Drosophila melanogaster Mitochondrial import inner membrane translocase subunit Tim8 (Tim8)

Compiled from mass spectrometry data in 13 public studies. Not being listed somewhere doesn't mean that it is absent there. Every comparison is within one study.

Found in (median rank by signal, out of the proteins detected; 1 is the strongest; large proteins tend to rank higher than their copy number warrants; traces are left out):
• prepupa [no. 910 of 6900 (1 study)]
• flight muscle [no. 550 of 2200 (1 study)]
• testis [no. 1100 of 5700 (1 study)]
• head [no. 1200 of 3800 (1 study)]
• male accessory gland [no. 740 of 1500 (1 study)]
• larva [no. 1500 of 5100 (2 studies)]
• midgut [no. 1200 of 2400 (1 study)]
• embryo [no. 980 of 1600 (1 study)]
• whole body [no. 2000 of 4900 (2 studies, 770 to 3200)]

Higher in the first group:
• dissected guts of adult female Drosophila melanogaster | P. entomophila infection (16 h) vs uninfected | 2-fold (n=5)

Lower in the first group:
• indirect flight muscles of adult Drosophila melanogaster | salm knockdown vs wild type | 1.7-fold (n=2)
• midguts of w1118 Drosophila melanogaster animals | 0 h RPF vs -4 h RPF | 1.6-fold (n=4)
• chromatin-enriched fraction of Drosophila ovarian somatic cells (OSCs) | Piwi knockdown vs EGFP control knockdown | 2.9-fold (n=3)

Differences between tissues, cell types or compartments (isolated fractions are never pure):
• Drosophila melanogaster | jump muscle vs flight muscle | 4.1-fold lower (n=2)